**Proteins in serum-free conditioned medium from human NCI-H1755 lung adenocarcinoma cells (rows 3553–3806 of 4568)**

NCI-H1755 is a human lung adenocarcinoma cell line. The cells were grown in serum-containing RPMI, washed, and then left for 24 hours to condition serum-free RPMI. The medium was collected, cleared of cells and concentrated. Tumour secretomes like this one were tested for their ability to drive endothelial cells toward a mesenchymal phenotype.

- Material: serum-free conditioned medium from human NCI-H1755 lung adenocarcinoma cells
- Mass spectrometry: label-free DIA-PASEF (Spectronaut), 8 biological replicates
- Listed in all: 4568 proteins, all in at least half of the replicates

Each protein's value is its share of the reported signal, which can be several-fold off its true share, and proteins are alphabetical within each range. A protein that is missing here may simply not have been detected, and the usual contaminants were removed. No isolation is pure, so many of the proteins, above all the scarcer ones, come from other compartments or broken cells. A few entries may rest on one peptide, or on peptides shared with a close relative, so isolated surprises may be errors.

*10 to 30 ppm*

- AACS
- ACSL4
- ACTN2
- ACYP2
- ADARB1
- AHCTF1
- AKAP9
- AKT2
- ALDH5A1
- AMDHD2
- ANKHD1
- ANTXR1
- ARFGEF2
- ARGLU1
- ARHGEF11
- ARHGEF12
- ASS1
- ATL2
- AUP1
- AURKC
- B3GALNT1
- BAG2
- BAZ1A
- BDNF
- BGN
- BMP2
- BRD2
- BTAF1
- BYSL
- C11orf98
- C1orf50
- C1QL1
- C2orf76
- CAMK2G
- CAMSAP2
- CASP4
- CASP7
- CBLN4
- CD14
- CD151
- CD58
- CD99
- CDC40
- CDC42BPB
- CDK5RAP3
- CDK7
- CDYL
- CEP170B
- CFAP65
- CHAF1B
- CHMP4C
- CIP2A
- CNOT2
- CNPY4
- COA4
- COG6
- COMMD9
- COMT
- CRNKL1
- CST6
- CTNNBIP1
- CXCL1
- CYB5R2
- DCAF6
- DCAF7
- DCTN5
- DDOST
- DDX18
- DDX49
- DGCR2
- DIDO1
- DIP2B
- DNAJB12
- DNAJC17
- DRAP1
- DUS3L
- DVL2
- EFCAB14
- EFL1
- ELOA
- EPGN
- EXOC1
- EXOC8
- FADD
- FAP
- FARP1
- FDXR
- FGF2
- FKRP
- GALT
- GATAD2B
- GCNT3
- GMNN
- GOLGA2
- GOLGA5
- GOLIM4
- GPNMB
- GRIPAP1
- GSK3B
- GTF2E1
- GYS1
- HLA-H
- HNRNPLL
- HTT
- HUWE1
- IFT27
- INPP5A
- ITFG2
- ITGA6
- ITGB5
- JUP
- KAT7
- KLHL22
- KNOP1
- KRAS
- LAMA2
- LARP4B
- LLGL1
- LNPEP
- LOXL1
- LYPD3
- MAD1L1
- MAPK13
- MDN1
- MEA1
- MEF2D
- MEGF9
- MLST8
- MNAT1
- MORC3
- MPI
- MRFAP1
- MRTFA
- MRTFB
- MSTO1
- MTHFS
- MTMR9
- MYRF
- NCOA7
- NDST1
- NDUFA8
- NF2
- NFATC2IP
- NFKB2
- NME4
- NOL4L
- NOL6
- NOL7
- NRG1
- NT5DC3
- NUB1
- NXF1
- OIT3
- ORC2
- OTUD4
- OXR1
- PACS1
- PARG
- PCCB
- PCDHGC3
- PCYOX1
- PDIA5
- PEG10
- PHLDB2
- PKIG
- PLA2G4A
- PMS1
- POLR2J/POLR2J2/POLR2J3
- PPFIBP1
- PPP2R2D
- PRKRIP1
- PRRC2B
- PTPN2
- PUM1
- PUM2
- PXDN
- RAB11FIP5
- RAB14
- RAB23
- RAPH1
- RB1
- RBFOX2/RBFOX1
- RBM19
- RNASEH2C
- RNF2
- ROR1
- RPN1
- RPN2
- RPP40
- RRP12
- RRP7BP/RRP7A
- RTN4R
- SCAF1
- SERPINI1
- SHPK
- SLC16A1
- SLC39A6
- SLC44A1
- SMN1
- SMOX
- SNF8
- SNX18
- SORT1
- SPDL1
- SPNS1
- SPOCK3
- SRGAP2
- SRPK1
- SRPK2
- SRPRA
- STARD10
- STOML2
- SUMF1
- TBK1
- TCEAL4
- THOC7
- TMED2
- TMEM165
- TMEM263
- TMX3
- TRIP6
- TRMT1
- TSPAN4
- TTC39C
- TTC4
- TUBG1
- TUBGCP2
- TUBGCP3
- TXNL4A
- TYMS
- U2SURP
- UBE2G1
- UBL7
- UBR1
- UBR7
- UCK2
- UNG
- UNK
- UPF3B
- UQCRB
- USP28
- UTP14C
- VDAC1
- VPS33A
- VPS51
- VRK1
- WAC
- WASHC4
- WDR36
- WDR44
- WDR55
- WDR75
- ZNF185
- ZNF622